# Male versus female metabolite levels in young whole Drosophila pseudoobscura

Virgin males and females of Drosophila pseudoobscura were reared on banana medium and frozen whole at 5 days after eclosion. Polar metabolites were measured by targeted HILIC LC-MS/MS. Whole-body differences between the sexes include the contribution of female ovaries.

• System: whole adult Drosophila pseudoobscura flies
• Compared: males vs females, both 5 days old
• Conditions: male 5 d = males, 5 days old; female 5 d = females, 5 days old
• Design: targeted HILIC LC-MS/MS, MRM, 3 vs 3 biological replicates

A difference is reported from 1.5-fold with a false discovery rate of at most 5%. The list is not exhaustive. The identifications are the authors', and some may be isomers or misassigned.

Of 111 compounds compared, 3 were higher and 1 lower in “male 5 d” than in “female 5 d”.

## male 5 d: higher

| Metabolite | Fold | Replicates agreeing | q |
| --- | --- | --- | --- |
| Inositol | 7.3× | 3/3 | 0.002 |
| Allantoin | 2.7× | 3/3 | 0.01 |
| Uric acid | 2.1× | 3/3 | 0.005 |

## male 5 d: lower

| Compound | Fold | Replicates agreeing | q |
| --- | --- | --- | --- |
| Kynurenine | 4.1× | 3/3 | 0.002 |

Inositol is about sevenfold higher in males. Uric acid and its oxidation product allantoin, both end products of purine breakdown, are also higher in males. Kynurenine is lower in males.